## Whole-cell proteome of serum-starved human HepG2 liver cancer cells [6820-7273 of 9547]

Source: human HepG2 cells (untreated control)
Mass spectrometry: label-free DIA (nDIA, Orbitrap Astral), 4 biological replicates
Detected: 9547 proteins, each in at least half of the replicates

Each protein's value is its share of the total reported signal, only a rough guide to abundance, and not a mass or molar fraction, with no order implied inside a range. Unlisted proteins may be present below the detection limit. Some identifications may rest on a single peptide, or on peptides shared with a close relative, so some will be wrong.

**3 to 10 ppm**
ABHD17B (Alpha/beta hydrolase domain-containing protein 17B)
ACSL6 (Long-chain-fatty-acid--CoA ligase 6)
ACTR6 (Actin-related protein 6)
ADAMTS4 (A disintegrin and metalloproteinase with thrombospondin motifs 4)
ADAT3 (Probable inactive tRNA-specific adenosine deaminase-like protein 3)
ADCK5 (Uncharacterized aarF domain-containing protein kinase 5)
ADGRG3 (Adhesion G protein-coupled receptor G3)
AFF1 (AF4/FMR2 family member 1)
AHDC1 (Transcription factor Gibbin)
AIF1L (Allograft inflammatory factor 1-like)
ALDH3A1 (Aldehyde dehydrogenase, dimeric NADP-preferring)
ALS2 (Alsin)
AMN1 (Protein AMN1 homolog)
ANGPTL2 (Angiopoietin-related protein 2)
ANKRD11 (Ankyrin repeat domain-containing protein 11)
ANKRD26 (Ankyrin repeat domain-containing protein 26)
ANKRD40 (Ankyrin repeat domain-containing protein 40)
ANTXR1 (Anthrax toxin receptor 1)
AP5S1 (AP-5 complex subunit sigma-1)
APBB1 (Amyloid beta precursor protein binding family B member 1)
APH1A (Gamma-secretase subunit APH-1A)
APOBEC3B (DNA dC->dU-editing enzyme APOBEC-3B)
ARHGAP21 (Rho GTPase-activating protein 21)
ARHGAP26 (Rho GTPase-activating protein 26)
ARHGAP32 (Rho GTPase-activating protein 32)
ARHGAP45 (Rho GTPase-activating protein 45)
ARHGEF17 (Rho guanine nucleotide exchange factor 17)
ARID4A (AT-rich interactive domain-containing protein 4A)
ARID5B (AT-rich interactive domain-containing protein 5B)
ARMC5 (Armadillo repeat-containing protein 5)
ARNT (Aryl hydrocarbon receptor nuclear translocator)
ART4 (Ecto-ADP-ribosyltransferase 4)
ASAP2 (Arf-GAP with SH3 domain, ANK repeat and PH domain-containing protein 2)
ASB1 (Ankyrin repeat and SOCS box protein 1)
ATP11B (Phospholipid-transporting ATPase IF)
B4GALT2 (Beta-1,4-galactosyltransferase 2)
B4GALT5 (Beta-1,4-galactosyltransferase 5)
BAIAP2L2 (BAR/IMD domain-containing adapter protein 2-like 2)
BBS7 (BBSome complex member BBS7)
BCL9 (B-cell CLL/lymphoma 9 protein)
BCL9L (B-cell CLL/lymphoma 9-like protein)
BGN (Biglycan)
BIRC5 (Baculoviral IAP repeat-containing protein 5)
BLTP1 (Bridge-like lipid transfer protein family member 1)
BMF (Bcl-2-modifying factor)
BOD1 (Biorientation of chromosomes in cell division protein 1)
BOK (Bcl-2-related ovarian killer protein)
BRF1 (Transcription factor IIIB 90 kDa subunit)
BSN (Protein bassoon)
BTD (Biotinidase)
BTRC (F-box/WD repeat-containing protein 1A)
C15orf40 (UPF0235 protein C15orf40)
C18orf21 (UPF0711 protein C18orf21)
C1orf174 (UPF0688 protein C1orf174)
C1orf50 (Uncharacterized protein C1orf50)
C4BPB (C4b-binding protein beta chain)
C6orf120 (UPF0669 protein C6orf120)
CADPS2 (Calcium-dependent secretion activator 2)
CASD1 (N-acetylneuraminate (7)9-O-acetyltransferase)
CASKIN2 (Caskin-2)
CBX2 (Chromobox protein homolog 2)
CCDC187 (Coiled-coil domain-containing protein 187)
CCDC32 (Coiled-coil domain-containing protein 32)
CCDC71 (Coiled-coil domain-containing protein 71)
CCDC91 (Coiled-coil domain-containing protein 91)
CCM2 (Cerebral cavernous malformations 2 protein)
CDC20 (Cell division cycle protein 20 homolog)
CDC42EP2 (Cdc42 effector protein 2)
CDK17 (Cyclin-dependent kinase 17)
CDK5RAP2 (CDK5 regulatory subunit-associated protein 2)
CDKN2C (Cyclin-dependent kinase 4 inhibitor C)
CDPF1 (Cysteine-rich DPF motif domain-containing protein 1)
CELSR2 (Cadherin EGF LAG seven-pass G-type receptor 2)
CENPH (Centromere protein H)
CENPL (Centromere protein L)
CENPQ (Centromere protein Q)
CENPX (Centromere protein X)
CEP135 (Centrosomal protein of 135 kDa)
CERS4 (Ceramide synthase 4)
CFI (Complement factor I)
CHD6 (Chromodomain-helicase-DNA-binding protein 6)
CHML (Rab proteins geranylgeranyltransferase component A 2)
CHMP4C (Charged multivesicular body protein 4c)
CHPT1 (Cholinephosphotransferase 1)
CHST13 (Carbohydrate sulfotransferase 13)
CKAP2L (Cytoskeleton-associated protein 2-like)
CKS1B (Cyclin-dependent kinases regulatory subunit 1)
CLK1 (Dual specificity protein kinase CLK1)
CLSTN1 (Calsyntenin-1)
COL2A1 (Collagen alpha-1(II) chain)
COX16 (Cytochrome c oxidase assembly protein COX16 homolog, mitochondrial)
COX8A (Cytochrome c oxidase subunit 8A, mitochondrial)
CPNE2 (Copine-2)
CREB3L1 (Cyclic AMP-responsive element-binding protein 3-like protein 1)
CRTC2 (CREB-regulated transcription coactivator 2)
CSNK1G1 (Casein kinase I isoform gamma-1)
CSNK1G2 (Casein kinase I isoform gamma-2)
CSRP2 (Cysteine and glycine-rich protein 2)
CXXC5 (CXXC-type zinc finger protein 5)
CYB561D2 (Transmembrane reductase CYB561D2)
CYLD (Ubiquitin carboxyl-terminal hydrolase CYLD)
CYP19A1 (Aromatase)
CYTH1 (Cytohesin-1)
DAB2 (Disabled homolog 2)
DAPK1 (Death-associated protein kinase 1)
DAXX (Death domain-associated protein 6)
DBNDD1 (Dysbindin domain-containing protein 1)
DCAF5 (DDB1- and CUL4-associated factor 5)
DCBLD1 (Discoidin, CUB and LCCL domain-containing protein 1)
DCLRE1A (DNA cross-link repair 1A protein)
DCUN1D3 (DCN1-like protein 3)
DHRS13 (Dehydrogenase/reductase SDR family member 13)
DIAPH3 (Protein diaphanous homolog 3)
DLC1 (Rho GTPase-activating protein 7)
DLGAP5 (Disks large-associated protein 5)
DMAC1 (Distal membrane-arm assembly complex protein 1)
DNAAF2 (Protein kintoun)
DNAH8 (Dynein axonemal heavy chain 8)
DNAJB9 (DnaJ homolog subfamily B member 9)
DNAJC15 (DnaJ homolog subfamily C member 15)
DOT1L (Histone-lysine N-methyltransferase, H3 lysine-79 specific)
DPP8 (Dipeptidyl peptidase 8)
DTD2 (D-aminoacyl-tRNA deacylase 2)
DTNB (Dystrobrevin beta)
DTWD1 (tRNA-uridine aminocarboxypropyltransferase 1)
DTWD2 (tRNA-uridine aminocarboxypropyltransferase 2)
DUSP16 (Dual specificity protein phosphatase 16)
E2F6 (Transcription factor E2F6)
ECT2 (Protein ECT2)
EEF1AKMT4 (EEF1A lysine methyltransferase 4)
EEPD1 (Endonuclease/exonuclease/phosphatase family domain-containing protein 1)
EFNA1 (Ephrin-A1)
ELP6 (Elongator complex protein 6)
ENGASE (Cytosolic endo-beta-N-acetylglucosaminidase)
ENTPD2 (Ectonucleoside triphosphate diphosphohydrolase 2)
ERV3-1 (Endogenous retrovirus group 3 member 1 Env polyprotein)
ESRRA (Steroid hormone receptor ERR1)
EXOC3L4 (Exocyst complex component 3-like protein 4)
F10 (Coagulation factor X)
FAM168A (Protein FAM168A)
FAM234B (Protein FAM234B)
FBXL8 (F-box/LRR-repeat protein 8)
FBXO28 (F-box only protein 28)
FBXW11 (F-box/WD repeat-containing protein 11)
FBXW9 (F-box/WD repeat-containing protein 9)
FEM1B (Protein fem-1 homolog B)
FERMT3 (Fermitin family homolog 3)
FES (Tyrosine-protein kinase Fes/Fps)
FGFR4 (Fibroblast growth factor receptor 4)
FHIP2B (FHF complex subunit HOOK-interacting protein 2B)
FKBPL (FK506-binding protein-like)
FLRT3 (Leucine-rich repeat transmembrane protein FLRT3)
FRA10AC1 (Protein FRA10AC1)
FRRS1 (Ferric-chelate reductase 1)
FUT3 (3-galactosyl-N-acetylglucosaminide 4-alpha-L-fucosyltransferase FUT3)
FUT6 (4-galactosyl-N-acetylglucosaminide 3-alpha-L-fucosyltransferase FUT6)
FXYD2 (Sodium/potassium-transporting ATPase subunit gamma)
G6PC1 (Glucose-6-phosphatase catalytic subunit 1)
GABPB1 (GA-binding protein subunit beta-1)
GAL3ST2 (Galactose-3-O-sulfotransferase 2)
GATAD1 (GATA zinc finger domain-containing protein 1)
GDA (Guanine deaminase)
GDPD3 (Lysophospholipase D GDPD3)
GDPD5 (Glycerophosphodiester phosphodiesterase domain-containing protein 5)
GIGYF1 (GRB10-interacting GYF protein 1)
GNAZ (Guanine nucleotide-binding protein G(z) subunit alpha)
GNPTG (N-acetylglucosamine-1-phosphotransferase subunit gamma)
GPBP1L1 (Vasculin-like protein 1)
GPX3 (Glutathione peroxidase 3)
GRAMD1B (Protein Aster-B)
GRAMD2B (GRAM domain-containing protein 2B)
GRAMD4 (GRAM domain-containing protein 4)
GREB1 (Protein GREB1)
GRIA1 (Glutamate receptor 1)
GRTP1 (Growth hormone-regulated TBC protein 1)
GSTA5 (Glutathione S-transferase A5)
H2AC18 (Histone H2A type 2-A)
HAUS1 (HAUS augmin-like complex subunit 1)
HAUS3 (HAUS augmin-like complex subunit 3)
HAUS8 (HAUS augmin-like complex subunit 8)
HHEX (Hematopoietically-expressed homeobox protein HHEX)
HIC2 (Hypermethylated in cancer 2 protein)
HIGD2A (HIG1 domain family member 2A, mitochondrial)
HJURP (Holliday junction recognition protein)
HMGXB4 (HMG domain-containing protein 4)
HSD11B2 (11-beta-hydroxysteroid dehydrogenase type 2)
HSPA12B (Heat shock 70 kDa protein 12B)
ID1 (DNA-binding protein inhibitor ID-1)
IFIH1 (Interferon-induced helicase C domain-containing protein 1)
IGDCC3 (Immunoglobulin superfamily DCC subclass member 3)
IKZF5 (Zinc finger protein Pegasus)
IL17RB (Interleukin-17 receptor B)
ING5 (Inhibitor of growth protein 5)
INPP4A (Inositol polyphosphate-4-phosphatase type I A)
INPP5A (Inositol polyphosphate-5-phosphatase A)
INPP5B (Type II inositol 1,4,5-trisphosphate 5-phosphatase)
JADE1 (Protein Jade-1)
JMY (Junction-mediating and -regulatory protein)
KAT14 (Cysteine-rich protein 2-binding protein)
KAT6A (Histone acetyltransferase KAT6A)
KBTBD7 (Kelch repeat and BTB domain-containing protein 7)
KCNAB1 (Voltage-gated potassium channel subunit beta-1)
KDF1 (Keratinocyte differentiation factor 1)
KDM8 (Bifunctional peptidase and arginyl-hydroxylase JMJD5)
KIF18A (Kinesin-like protein KIF18A)
KIF18B (Kinesin-like protein KIF18B)
KIFC3 (Kinesin-like protein KIFC3)
KLF3 (Krueppel-like factor 3)
KLHDC2 (Kelch domain-containing protein 2)
KLHL21 (Kelch-like protein 21)
LAMA4 (Laminin subunit alpha-4)
LARP1B (La-related protein 1B)
LATS1 (Serine/threonine-protein kinase LATS1)
LGR4 (Leucine-rich repeat-containing G-protein coupled receptor 4)
LGR5 (Leucine-rich repeat-containing G-protein coupled receptor 5)
LIPC (Hepatic triacylglycerol lipase)
LMF1 (Lipase maturation factor 1)
LPIN1 (Phosphatidate phosphatase LPIN1)
LPIN3 (Phosphatidate phosphatase LPIN3)
LRCH1 (Leucine-rich repeat and calponin homology domain-containing protein 1)
LRG1 (Leucine-rich alpha-2-glycoprotein)
LRP5 (Low-density lipoprotein receptor-related protein 5)
MANEA (Glycoprotein endo-alpha-1,2-mannosidase)
MAST2 (Microtubule-associated serine/threonine-protein kinase 2)
MBIP (MAP3K12-binding inhibitory protein 1)
MBLAC1 (Metallo-beta-lactamase domain-containing protein 1)
MBNL3 (Muscleblind-like protein 3)
MBTPS1 (Membrane-bound transcription factor site-1 protease)
MCTP2 (Multiple C2 and transmembrane domain-containing protein 2)
MED28 (Mediator of RNA polymerase II transcription subunit 28)
MELTF (Melanotransferrin)
MFSD9 (Major facilitator superfamily domain-containing protein 9)
MGAT5 (Alpha-1,6-mannosylglycoprotein 6-beta-N-acetylglucosaminyltransferase A)
MGAT5B (Alpha-1,6-mannosylglycoprotein 6-beta-N-acetylglucosaminyltransferase B)
MIF4GD (MIF4G domain-containing protein)
MINDY3 (Ubiquitin carboxyl-terminal hydrolase MINDY-3)
MMACHC (Cyanocobalamin reductase / alkylcobalamin dealkylase)
MOB3A (MOB kinase activator 3A)
MPZ (Myelin protein P0)
MRPL54 (Large ribosomal subunit protein mL54)
MSL2 (E3 ubiquitin-protein ligase MSL2)
MSL3 (MSL complex subunit 3)
MTFR1 (Mitochondrial fission regulator 1)
MTRF1 (Peptide chain release factor 1, mitochondrial)
MUL1 (Mitochondrial ubiquitin ligase activator of NFKB 1)
MUTYH (Adenine DNA glycosylase)
NAAA (N-acylethanolamine-hydrolyzing acid amidase)
NADK (NAD kinase)
NDC80 (Kinetochore protein NDC80 homolog)
NDOR1 (NADPH-dependent diflavin oxidoreductase 1)
NDST2 (Bifunctional heparan sulfate N-deacetylase/N-sulfotransferase 2)
NECTIN3 (Nectin-3)
NEU4 (Sialidase-4)
NFATC1 (Nuclear factor of activated T-cells, cytoplasmic 1)
NKIRAS1 (NF-kappa-B inhibitor-interacting Ras-like protein 1)
NOPCHAP1 (NOP protein chaperone 1)
NR2C1 (Nuclear receptor subfamily 2 group C member 1)
NR2F1 (COUP transcription factor 1)
NR6A1 (Nuclear receptor subfamily 6 group A member 1)
NRP1 (Neuropilin-1)
NSRP1 (Nuclear speckle splicing regulatory protein 1)
NUFIP1 (FMR1-interacting protein NUFIP1)
NUSAP1 (Nucleolar and spindle-associated protein 1)
ORC1 (Origin recognition complex subunit 1)
OSTM1 (Osteopetrosis-associated transmembrane protein 1)
OTULINL (Inactive ubiquitin thioesterase OTULINL)
OTX2 (Homeobox protein OTX2)
P2RX4 (P2X purinoceptor 4)
PAFAH2 (Platelet-activating factor acetylhydrolase 2, cytoplasmic)
PAN2 (PAN2-PAN3 deadenylation complex catalytic subunit PAN2)
PARP16 (Protein mono-ADP-ribosyltransferase PARP16)
PARP9 (Protein mono-ADP-ribosyltransferase PARP9)
PASK (PAS domain-containing serine/threonine-protein kinase)
PCBP4 (Poly(rC)-binding protein 4)
PCDHB2 (Protocadherin beta-2)
PCDHGC3 (Protocadherin gamma-C3)
PCGF3 (Polycomb group RING finger protein 3)
PCNX3 (Pecanex-like protein 3)
PDSS1 (All trans-polyprenyl-diphosphate synthase PDSS1)
PEX6 (Peroxisomal ATPase PEX6)
PGGHG (Protein-glucosylgalactosylhydroxylysine glucosidase)
PHACTR2 (Phosphatase and actin regulator 2)
PIAS4 (E3 SUMO-protein ligase PIAS4)
PKMYT1 (Membrane-associated tyrosine- and threonine-specific cdc2-inhibitory kinase)
PKN3 (Serine/threonine-protein kinase N3)
PLEKHA2 (Pleckstrin homology domain-containing family A member 2)
PLIN4 (Perilipin-4)
PLLP (Plasmolipin)
PLPP1 (Phospholipid phosphatase 1)
PLXNC1 (Plexin-C1)
POGK (Pogo transposable element with KRAB domain)
POLK (DNA polymerase kappa)
POLR3H (DNA-directed RNA polymerase III subunit RPC8)
POM121 (Nuclear envelope pore membrane protein POM 121)
POTEF (POTE ankyrin domain family member F)
POTEJ (POTE ankyrin domain family member J)
PPP1R12C (Protein phosphatase 1 regulatory subunit 12C)
PPP1R37 (Protein phosphatase 1 regulatory subunit 37)
PPP1R3E (Protein phosphatase 1 regulatory subunit 3E)
PRKRIP1 (PRKR-interacting protein 1)
PRPF18 (Pre-mRNA-splicing factor 18)
PRR36 (Proline-rich protein 36)
PRTG (Protogenin)
PTEN (Phosphatidylinositol 3,4,5-trisphosphate 3-phosphatase and dual-specificity protein phosphatase PTEN)
PTPN3 (Tyrosine-protein phosphatase non-receptor type 3)
PXDC1 (PX domain-containing protein 1)
PXYLP1 (2-phosphoxylose phosphatase 1)
R3HDM1 (R3H domain-containing protein 1)
RAB11FIP5 (Rab11 family-interacting protein 5)
RAB30 (Ras-related protein Rab-30)
RAB3B (Ras-related protein Rab-3B)
RABL2A (Rab-like protein 2A)
RAD54L2 (Helicase ARIP4)
RAPGEF1 (Rap guanine nucleotide exchange factor 1)
RASSF7 (Ras association domain-containing protein 7)
RAVER2 (Ribonucleoprotein PTB-binding 2)
RBP5 (Retinol-binding protein 5)
RBSN (Rabenosyn-5)
RCBTB1 (RCC1 and BTB domain-containing protein 1)
RCOR2 (REST corepressor 2)
RFWD3 (E3 ubiquitin-protein ligase RFWD3)
RGP1 (RAB6A-GEF complex partner protein 2)
RIC1 (Guanine nucleotide exchange factor subunit RIC1)
RIPK4 (Receptor-interacting serine/threonine-protein kinase 4)
RIT1 (GTP-binding protein Rit1)
RNF14 (E3 ubiquitin-protein ligase RNF14)
RNF169 (E3 ubiquitin-protein ligase RNF169)
RNF41 (E3 ubiquitin-protein ligase NRDP1)
RPGRIP1L (Protein fantom)
RTN2 (Reticulon-2)
RTTN (Rotatin)
RUFY3 (Protein RUFY3)
RUSC1 (AP-4 complex accessory subunit RUSC1)
SAMD4B (Protein Smaug homolog 2)
SAYSD1 (SAYSvFN domain-containing protein 1)
SECISBP2L (Selenocysteine insertion sequence-binding protein 2-like)
SELENOO (Protein adenylyltransferase SelO, mitochondrial)
SERGEF (Secretion-regulating guanine nucleotide exchange factor)
SERINC3 (Serine incorporator 3)
SETD9 (SET domain-containing protein 9)
SGK2 (Serine/threonine-protein kinase Sgk2)
SGSM3 (Small G protein signaling modulator 3)
SHB (SH2 domain-containing adapter protein B)
SIRPA (Tyrosine-protein phosphatase non-receptor type substrate 1)
SKP2 (S-phase kinase-associated protein 2)
SLBP (Histone RNA hairpin-binding protein)
SLC17A2 (Sodium-dependent phosphate transport protein 3)
SLC23A2 (Solute carrier family 23 member 2)
SLC25A30 (Kidney mitochondrial carrier protein 1)
SLC25A42 (Mitochondrial coenzyme A transporter SLC25A42)
SLC25A52 (Mitochondrial nicotinamide adenine dinucleotide transporter SLC25A52)
SLC30A10 (Calcium/manganese antiporter SLC30A10)
SLC35A3 (UDP-N-acetylglucosamine transporter)
SLC35D2 (Nucleotide sugar transporter SLC35D2)
SLC39A6 (Zinc transporter ZIP6)
SLC50A1 (Sugar transporter SWEET1)
SLC66A2 (Solute carrier family 66 member 2)
SLC9A1 (Sodium/hydrogen exchanger 1)
SLC9A2 (Sodium/hydrogen exchanger 2)
SNRK (SNF-related serine/threonine-protein kinase)
SPDL1 (Protein Spindly)
SPECC1 (Cytospin-B)
SPRY1 (Protein sprouty homolog 1)
ST7 (Suppressor of tumorigenicity 7 protein)
STIM2 (Stromal interaction molecule 2)
STIMATE (Store-operated calcium entry regulator STIMATE)
STK32C (Serine/threonine-protein kinase 32C)
STRIP2 (Striatin-interacting protein 2)
STXBP5 (Syntaxin-binding protein 5)
SULF2 (Extracellular sulfatase Sulf-2)
SUV39H2 (Histone-lysine N-methyltransferase SUV39H2)
SYNGR1 (Synaptogyrin-1)
TAB3 (TGF-beta-activated kinase 1 and MAP3K7-binding protein 3)
TAF13 (Transcription initiation factor TFIID subunit 13)
TAF1B (TATA box-binding protein-associated factor RNA polymerase I subunit B)
TANC1 (Protein TANC1)
TASP1 (Threonine aspartase 1)
TATDN2 (3'-5' RNA nuclease TATDN2)
TAX1BP1 (Tax1-binding protein 1)
TBC1D7 (TBC1 domain family member 7)
TBC1D8 (TBC1 domain family member 8)
TCEAL1 (Transcription elongation factor A protein-like 1)
TCF12 (Transcription factor 12)
TCP11L2 (T-complex protein 11-like protein 2)
TDRD3 (Tudor domain-containing protein 3)
TDRP (Testis development-related protein)
TECPR1 (Tectonin beta-propeller repeat-containing protein 1)
TENT4A (Terminal nucleotidyltransferase 4A)
TGFB1 (Transforming growth factor beta-1 proprotein)
TGIF2 (Homeobox protein TGIF2)
THAP4 (Peroxynitrite isomerase THAP4)
TIMM17A (Mitochondrial import inner membrane translocase subunit Tim17-A)
TIMP1 (Metalloproteinase inhibitor 1)
TINAGL1 (Tubulointerstitial nephritis antigen-like)
TJP3 (Tight junction protein ZO-3)
TLCD4 (TLC domain-containing protein 4)
TMCC1 (Transmembrane and coiled-coil domains protein 1)
TMCC2 (Transmembrane and coiled-coil domains protein 2)
TMEM128 (Transmembrane protein 128)
TMEM138 (Transmembrane protein 138)
TMEM164 (Transmembrane protein 164)
TMEM18 (Transmembrane protein 18)
TMEM9 (Proton-transporting V-type ATPase complex assembly regulator TMEM9)
TMEM94 (Transmembrane protein 94)
TNRC6C (Trinucleotide repeat-containing gene 6C protein)
TNS2 (Tensin-2)
TRAPPC10 (Trafficking protein particle complex subunit 10)
TRBV28 (T cell receptor beta variable 28)
TRIB3 (Tribbles homolog 3)
TRIT1 (tRNA dimethylallyltransferase)
TRMT10A (tRNA methyltransferase 10 homolog A)
TSEN2 (tRNA-splicing endonuclease subunit Sen2)
TTC21B (Tetratricopeptide repeat protein 21B)
TTK (Dual specificity protein kinase TTK)
TTPAL (Alpha-tocopherol transfer protein-like)
TUBGCP5 (Gamma-tubulin complex component 5)
TVP23B (Golgi apparatus membrane protein TVP23 homolog B)
TWSG1 (Twisted gastrulation protein homolog 1)
TXNRD3 (Thioredoxin reductase 3)
TYW3 (tRNA wybutosine-synthesizing protein 3 homolog)
UBASH3B (Ubiquitin-associated and SH3 domain-containing protein B)
UBE2F (NEDD8-conjugating enzyme UBE2F)
UBE2S (Ubiquitin-conjugating enzyme E2 S)
UBE3B (Ubiquitin-protein ligase E3B)
USB1 (U6 snRNA phosphodiesterase 1)
USP42 (Ubiquitin carboxyl-terminal hydrolase 42)
UVRAG (UV radiation resistance-associated gene protein)
UVSSA (UV-stimulated scaffold protein A)
VAMP2 (Vesicle-associated membrane protein 2)
VHL (von Hippel-Lindau disease tumor suppressor)
VPS41 (Vacuolar protein sorting-associated protein 41 homolog)
VWA1 (von Willebrand factor A domain-containing protein 1)
WDR20 (WD repeat-containing protein 20)
WDR47 (WD repeat-containing protein 47)
WDR73 (Integrator complex assembly factor WDR73)
WDSUB1 (WD repeat, SAM and U-box domain-containing protein 1)
WNK4 (Serine/threonine-protein kinase WNK4)
WWTR1 (WW domain-containing transcription regulator protein 1)
XPA (DNA repair protein complementing XP-A cells)
YAF2 (YY1-associated factor 2)
ZBTB2 (Zinc finger and BTB domain-containing protein 2)
ZBTB38 (Zinc finger and BTB domain-containing protein 38)
ZBTB43 (Zinc finger and BTB domain-containing protein 43)
ZDHHC6 (Palmitoyltransferase ZDHHC6)
ZEB1 (Zinc finger E-box-binding homeobox 1)
ZFAND2B (AN1-type zinc finger protein 2B)
ZFAND6 (AN1-type zinc finger protein 6)
ZMYM1 (Zinc finger MYM-type protein 1)
ZNF114 (Zinc finger protein 114)
ZNF316 (Zinc finger protein 316)
ZNF428 (Zinc finger protein 428)
ZNF451 (E3 SUMO-protein ligase ZNF451)
ZNF644 (Zinc finger protein 644)
ZNF672 (Zinc finger protein 672)